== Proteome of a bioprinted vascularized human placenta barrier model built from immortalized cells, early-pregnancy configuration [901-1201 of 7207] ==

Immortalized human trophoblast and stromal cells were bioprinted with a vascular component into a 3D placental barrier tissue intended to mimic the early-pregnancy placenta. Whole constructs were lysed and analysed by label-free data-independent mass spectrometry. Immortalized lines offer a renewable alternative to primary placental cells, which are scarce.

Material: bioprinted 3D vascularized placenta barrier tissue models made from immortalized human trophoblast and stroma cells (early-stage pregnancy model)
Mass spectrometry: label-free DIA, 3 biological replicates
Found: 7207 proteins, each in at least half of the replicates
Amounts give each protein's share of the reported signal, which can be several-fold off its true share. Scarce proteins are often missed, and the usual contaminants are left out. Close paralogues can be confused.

Gene name,Description,Abundance (ppm)
UTRN,Utrophin,200
OSBP,Oxysterol-binding protein 1,190
PGRMC2,Membrane-associated progesterone receptor component 2,190
GNAS,Guanine nucleotide-binding protein G(s) subunit alpha isoforms XLas,190
NT5E,5'-nucleotidase,190
S100P,Protein S100-P,190
PRPF6,Pre-mRNA-processing factor 6,190
TXNL1,Thioredoxin-like protein 1,190
GMPPB,Mannose-1-phosphate guanylyltransferase catalytic subunit beta,190
DNAJA1,DnaJ homolog subfamily A member 1,190
PPM1G,Protein phosphatase 1G,190
RAC1,Ras-related C3 botulinum toxin substrate 1,190
U2AF2,Splicing factor U2AF 65 kDa subunit,190
DNAJA2,DnaJ homolog subfamily A member 2,190
SNRPD2,Small nuclear ribonucleoprotein Sm D2,190
COPE,Coatomer subunit epsilon,190
SMCHD1,Structural maintenance of chromosomes flexible hinge domain-containing protein 1,190
CDH5,Cadherin-5,190
GYS1,"Glycogen [starch] synthase, muscle",190
TES,Testin,190
ARRB1,Beta-arrestin-1,190
FERMT2,Fermitin family homolog 2,190
STXBP3,Syntaxin-binding protein 3,190
CDK2,Cyclin-dependent kinase 2,190
HNRNPF,Heterogeneous nuclear ribonucleoprotein F,190
TMEM109,Voltage-gated monoatomic cation channel TMEM109,190
MYO1E,Unconventional myosin-Ie,190
ILVBL,2-hydroxyacyl-CoA lyase 2,190
RBBP7,Histone-binding protein RBBP7,190
HNRNPUL1,Heterogeneous nuclear ribonucleoprotein U-like protein 1,190
NUMA1,Nuclear mitotic apparatus protein 1,190
GNB1,Guanine nucleotide-binding protein G(I)/G(S)/G(T) subunit beta-1,190
VPS29,Vacuolar protein sorting-associated protein 29,190
GLRX3,Glutaredoxin-3,190
ACAA2,"3-ketoacyl-CoA thiolase, mitochondrial",190
SERPINF1,Pigment epithelium-derived factor,180
PRMT5,Protein arginine N-methyltransferase 5,180
PPCS,Phosphopantothenate--cysteine ligase,180
RPL28,Large ribosomal subunit protein eL28,180
GSTM3,Glutathione S-transferase Mu 3,180
NUP155,Nuclear pore complex protein Nup155,180
TOR1AIP1,Torsin-1A-interacting protein 1,180
SNRPD3,Small nuclear ribonucleoprotein Sm D3,180
MYL6,Myosin light polypeptide 6,180
COX4I1,"Cytochrome c oxidase subunit 4 isoform 1, mitochondrial",180
PLAA,Phospholipase A-2-activating protein,180
MIF,Macrophage migration inhibitory factor,180
EML2,Echinoderm microtubule-associated protein-like 2,180
ASCC3,Activating signal cointegrator 1 complex subunit 3,180
STS,Steryl-sulfatase,180
AP2M1,AP-2 complex subunit mu,180
ICAM1,Intercellular adhesion molecule 1,180
NCLN,BOS complex subunit NCLN,180
ATP6V0D1,V-type proton ATPase subunit d 1,180
NASP,Nuclear autoantigenic sperm protein,180
ELAVL1,ELAV-like protein 1,180
STAT3,Signal transducer and activator of transcription 3,180
MARCKS,Myristoylated alanine-rich C-kinase substrate,180
CEMIP2,Cell surface hyaluronidase CEMIP2,180
S100A10,Protein S100-A10,180
SKIC8,Superkiller complex protein 8,180
RTN3,Reticulon-3,180
LAMA1,Laminin subunit alpha-1,180
SEC23A,Protein transport protein Sec23A,180
NFKB2,Nuclear factor NF-kappa-B p100 subunit,180
PARP4,Protein mono-ADP-ribosyltransferase PARP4,180
GBF1,Golgi-specific brefeldin A-resistance guanine nucleotide exchange factor 1,180
NSUN2,RNA cytosine C(5)-methyltransferase NSUN2,180
GET3,ATPase GET3,180
MYO6,Unconventional myosin-VI,180
ME2,"NAD-dependent malic enzyme, mitochondrial",180
PPP1CA,Serine/threonine-protein phosphatase PP1-alpha catalytic subunit,180
RAC2,Ras-related C3 botulinum toxin substrate 2,180
NQO1,NAD(P)H dehydrogenase [quinone] 1,180
EIF2B1,Translation initiation factor eIF2B subunit alpha,180
ASL,Argininosuccinate lyase,180
RAP1GDS1,Rap1 GTPase-GDP dissociation stimulator 1,180
POLR2B,DNA-directed RNA polymerase II subunit RPB2,180
PRKAR2A,cAMP-dependent protein kinase type II-alpha regulatory subunit,180
EIF3K,Eukaryotic translation initiation factor 3 subunit K,180
SLC25A6,ADP/ATP translocase 3,180
PKP2,Plakophilin-2,180
STX18,Syntaxin-18,180
ATP6V1B2,"V-type proton ATPase subunit B, brain isoform",170
DHRS7,Dehydrogenase/reductase SDR family member 7,170
IPO9,Importin-9,170
RPL21,Large ribosomal subunit protein eL21,170
DTYMK,Thymidylate kinase,170
SEC61A1,Protein transport protein Sec61 subunit alpha isoform 1,170
RBM25,RNA-binding protein 25,170
CPD,Carboxypeptidase D,170
ELP1,Elongator complex protein 1,170
CTSZ,Cathepsin Z,170
PMPCB,Mitochondrial-processing peptidase subunit beta,170
TOMM70,Mitochondrial import receptor subunit TOM70,170
RPLP2,Large ribosomal subunit protein P2,170
LYPLA1,Acyl-protein thioesterase 1,170
SEPTIN11,Septin-11,170
MACROH2A1,Core histone macro-H2A.1,170
PNPT1,"Polyribonucleotide nucleotidyltransferase 1, mitochondrial",170
SNRPD1,Small nuclear ribonucleoprotein Sm D1,170
SRSF1,Serine/arginine-rich splicing factor 1,170
ITSN1,Intersectin-1,170
NDUFS2,"NADH dehydrogenase [ubiquinone] iron-sulfur protein 2, mitochondrial",170
PLS1,Plastin-1,170
HBS1L,HBS1-like protein,170
TPM1,Tropomyosin alpha-1 chain,170
ENDOD1,Endonuclease domain-containing 1 protein,170
COL18A1,Collagen alpha-1(XVIII) chain,170
STK3,Serine/threonine-protein kinase 3,170
SRP54,Signal recognition particle subunit SRP54,170
GNB2,Guanine nucleotide-binding protein G(I)/G(S)/G(T) subunit beta-2,170
MAPK3,Mitogen-activated protein kinase 3,170
RPS17,Small ribosomal subunit protein eS17,170
SLC25A1,"Tricarboxylate transport protein, mitochondrial",170
FANCI,Fanconi anemia group I protein,170
DENND4C,DENN domain-containing protein 4C,170
TPT1,Translationally-controlled tumor protein,170
TST,Thiosulfate sulfurtransferase,170
TIMM44,Mitochondrial import inner membrane translocase subunit TIM44,170
PMPCA,Mitochondrial-processing peptidase subunit alpha,170
TPM3,Tropomyosin alpha-3 chain,170
AGPS,"Alkyldihydroxyacetonephosphate synthase, peroxisomal",170
RAB5C,Ras-related protein Rab-5C,170
ITGA3,Integrin alpha-3,170
STOML2,"Stomatin-like protein 2, mitochondrial",170
SRPRA,Signal recognition particle receptor subunit alpha,170
IMPDH2,Inosine-5'-monophosphate dehydrogenase 2,170
ITGB5,Integrin beta-5,160
PABPC4,Polyadenylate-binding protein 4,160
SLC1A5,Neutral amino acid transporter B(0),160
EEF1A2,Elongation factor 1-alpha 2,160
AKR1A1,Aldo-keto reductase family 1 member A1,160
AFG3L2,Mitochondrial inner membrane m-AAA protease component AFG3L2,160
DNAJC13,DnaJ homolog subfamily C member 13,160
SEC11A,Signal peptidase complex catalytic subunit SEC11A,160
PLP2,Proteolipid protein 2,160
DDX42,ATP-dependent RNA helicase DDX42,160
GFM1,"Elongation factor G, mitochondrial",160
SLC25A11,Mitochondrial 2-oxoglutarate/malate carrier protein,160
UQCRFS1,"Cytochrome b-c1 complex subunit Rieske, mitochondrial",160
CYB5B,Cytochrome b5 type B,160
PDCD4,Programmed cell death protein 4,160
DDX21,Nucleolar RNA helicase 2,160
GTF2I,General transcription factor II-I,160
PDXDC1,Pyridoxal-dependent decarboxylase domain-containing protein 1,160
VAPA,Vesicle-associated membrane protein-associated protein A,160
RAB18,Ras-related protein Rab-18,160
TPM4,Tropomyosin alpha-4 chain,160
AP2S1,AP-2 complex subunit sigma,160
A1BG,Alpha-1B-glycoprotein,160
FKBP5,Peptidyl-prolyl cis-trans isomerase FKBP5,160
SNRPA1,U2 small nuclear ribonucleoprotein A',160
RPRD1B,Regulation of nuclear pre-mRNA domain-containing protein 1B,160
DPYSL3,Dihydropyrimidinase-related protein 3,160
DEK,Protein DEK,160
COPS4,COP9 signalosome complex subunit 4,160
COMP,Cartilage oligomeric matrix protein,160
COPG2,Coatomer subunit gamma-2,160
MGST3,"Glutathione S-transferase 3, mitochondrial",160
GAA,Lysosomal alpha-glucosidase,160
FEN1,Flap endonuclease 1,160
AIMP1,Aminoacyl tRNA synthase complex-interacting multifunctional protein 1,160
NMT1,Glycylpeptide N-tetradecanoyltransferase 1,160
SRRM2,Serine/arginine repetitive matrix protein 2,160
SYPL1,Synaptophysin-like protein 1,160
CDC42BPB,Serine/threonine-protein kinase MRCK beta,160
H3-7,Histone H3-7,160
RAB3GAP2,Rab3 GTPase-activating protein non-catalytic subunit,160
DSC2,Desmocollin-2,160
ILK,Scaffold protein ILK,160
PTDSS2,Phosphatidylserine synthase 2,160
MMS19,MMS19 nucleotide excision repair protein homolog,160
SKIC2,Superkiller complex protein 2,160
MYO1B,Unconventional myosin-Ib,160
NPLOC4,Nuclear protein localization protein 4 homolog,160
CAPNS1,Calpain small subunit 1,160
NDUFV1,"NADH dehydrogenase [ubiquinone] flavoprotein 1, mitochondrial",160
IDE,Insulin-degrading enzyme,160
AFDN,Afadin,150
CPSF1,Cleavage and polyadenylation specificity factor subunit 1,150
EXOC4,Exocyst complex component 4,150
ATP6V1C1,V-type proton ATPase subunit C 1,150
CTTN,Src substrate cortactin,150
RPS14,Small ribosomal subunit protein uS11,150
GOLGA4,Golgin subfamily A member 4,150
CD93,Complement component C1q receptor,150
EIF2A,Eukaryotic translation initiation factor 2A,150
SRSF11,Serine/arginine-rich splicing factor 11,150
PSMA6,Proteasome subunit alpha type-6,150
STXBP2,Syntaxin-binding protein 2,150
NAP1L4,Nucleosome assembly protein 1-like 4,150
TARDBP,TAR DNA-binding protein 43,150
MEST,Mesoderm-specific transcript homolog protein,150
IGF2BP2,Insulin-like growth factor 2 mRNA-binding protein 2,150
SDC4,Syndecan-4,150
TMED5,Transmembrane emp24 domain-containing protein 5,150
RAB2A,Ras-related protein Rab-2A,150
MVD,Diphosphomevalonate decarboxylase,150
UMPS,Uridine 5'-monophosphate synthase,150
ARHGEF1,Rho guanine nucleotide exchange factor 1,150
HSDL2,Hydroxysteroid dehydrogenase-like protein 2,150
GNL1,Guanine nucleotide-binding protein-like 1,150
FLOT1,Flotillin-1,150
COPZ1,Coatomer subunit zeta-1,150
PTPA,Serine/threonine-protein phosphatase 2A activator,150
CYP51A1,Lanosterol 14-alpha demethylase,150
RAB21,Ras-related protein Rab-21,150
PACSIN2,Protein kinase C and casein kinase substrate in neurons protein 2,150
PPID,Peptidyl-prolyl cis-trans isomerase D,150
ROCK1,Rho-associated protein kinase 1,150
RPS24,Small ribosomal subunit protein eS24,150
TBCB,Tubulin-folding cofactor B,150
HEATR1,HEAT repeat-containing protein 1,150
M6PR,Cation-dependent mannose-6-phosphate receptor,150
ENTPD2,Ectonucleoside triphosphate diphosphohydrolase 2,150
PSMA5,Proteasome subunit alpha type-5,150
THRAP3,Thyroid hormone receptor-associated protein 3,150
ADAM10,Disintegrin and metalloproteinase domain-containing protein 10,150
RPL38,Large ribosomal subunit protein eL38,150
AIMP2,Aminoacyl tRNA synthase complex-interacting multifunctional protein 2,150
IDI1,Isopentenyl-diphosphate Delta-isomerase 1,150
DARS2,"Aspartate--tRNA ligase, mitochondrial",150
EIF4A2,Eukaryotic initiation factor 4A-II,150
PRKAR1A,cAMP-dependent protein kinase type I-alpha regulatory subunit,150
STIP1,Stress-induced-phosphoprotein 1,150
PSMA4,Proteasome subunit alpha type-4,150
ACSF2,"Medium-chain acyl-CoA ligase ACSF2, mitochondrial",150
TOMM40,Mitochondrial import receptor subunit TOM40 homolog,150
XPOT,Exportin-T,150
NUTF2,Nuclear transport factor 2,150
THOP1,Thimet oligopeptidase,150
ACAD9,"Complex I assembly factor ACAD9, mitochondrial",150
CCDC47,PAT complex subunit CCDC47,150
EXOC7,Exocyst complex component 7,150
NUDCD1,NudC domain-containing protein 1,150
NOP56,Nucleolar protein 56,150
BPNT1,"3'(2'),5'-bisphosphate nucleotidase 1",150
NSDHL,"Sterol-4-alpha-carboxylate 3-dehydrogenase, decarboxylating",150
RIGI,Antiviral innate immune response receptor RIG-I,140
SRRT,Serrate RNA effector molecule homolog,140
COL6A2,Collagen alpha-2(VI) chain,140
NPC1,NPC intracellular cholesterol transporter 1,140
SRSF3,Serine/arginine-rich splicing factor 3,140
HSPA4L,Heat shock 70 kDa protein 4L,140
POTEI,POTE ankyrin domain family member I,140
SRP72,Signal recognition particle subunit SRP72,140
CKMT1A,"Creatine kinase U-type, mitochondrial",140
TMED4,Transmembrane emp24 domain-containing protein 4,140
SAR1A,Small COPII coat GTPase SAR1A,140
HCFC1,Host cell factor 1,140
ITPR3,"Inositol 1,4,5-trisphosphate-gated calcium channel ITPR3",140
ARPC1A,Actin-related protein 2/3 complex subunit 1A,140
ABHD10,"Palmitoyl-protein thioesterase ABHD10, mitochondrial",140
SLC16A1,Monocarboxylate transporter 1,140
LRRC40,Leucine-rich repeat-containing protein 40,140
DECR1,"2,4-dienoyl-CoA reductase [(3E)-enoyl-CoA-producing], mitochondrial",140
DHCR24,Delta(24)-sterol reductase,140
GBA1,Lysosomal acid glucosylceramidase,140
ANLN,Anillin,140
SYMPK,Symplekin,140
ANO10,Anoctamin-10,140
DLST,"Dihydrolipoyllysine-residue succinyltransferase component of 2-oxoglutarate dehydrogenase complex, mitochondrial",140
BUB3,Mitotic checkpoint protein BUB3,140
PPP4R1,Serine/threonine-protein phosphatase 4 regulatory subunit 1,140
FDXR,"NADPH:adrenodoxin oxidoreductase, mitochondrial",140
CCAR1,Cell division cycle and apoptosis regulator protein 1,140
MAPK1,Mitogen-activated protein kinase 1,140
CCAR2,Cell cycle and apoptosis regulator protein 2,140
TUBB3,Tubulin beta-3 chain,140
PPAT,Amidophosphoribosyltransferase,140
ATP1B1,Sodium/potassium-transporting ATPase subunit beta-1,140
ACSL1,Long-chain-fatty-acid--CoA ligase 1,140
POLR2A,DNA-directed RNA polymerase II subunit RPB1,140
HMGB1,High mobility group protein B1,140
NLN,"Neurolysin, mitochondrial",140
FAM114A1,Protein NOXP20,140
RABGGTA,Geranylgeranyl transferase type-2 subunit alpha,140
USP9X,Ubiquitin carboxyl-terminal hydrolase 9X,140
PPP6R3,Serine/threonine-protein phosphatase 6 regulatory subunit 3,140
FKBP10,Peptidyl-prolyl cis-trans isomerase FKBP10,140
PSME1,Proteasome activator complex subunit 1,140
SUGT1,Protein SGT1 homolog,140
OGFR,Opioid growth factor receptor,140
DDX23,Probable ATP-dependent RNA helicase DDX23,140
SLC44A2,Choline transporter-like protein 2,140
NOP58,Nucleolar protein 58,140
KHDRBS1,"KH domain-containing, RNA-binding, signal transduction-associated protein 1",140
USP47,Ubiquitin carboxyl-terminal hydrolase 47,140
NPC2,NPC intracellular cholesterol transporter 2,140
SPCS3,Signal peptidase complex subunit 3,140
DRG1,Developmentally-regulated GTP-binding protein 1,140
FABP5,Fatty acid-binding protein 5,140
DKC1,H/ACA ribonucleoprotein complex subunit DKC1,140
PITPNB,Phosphatidylinositol transfer protein beta isoform,140
SART3,"Spliceosome associated factor 3, U4/U6 recycling protein",140
MOV10,Helicase MOV-10,140
EPCAM,Epithelial cell adhesion molecule,130
ARF6,ADP-ribosylation factor 6,130
PPM1F,Protein phosphatase 1F,130
PLIN2,Perilipin-2,130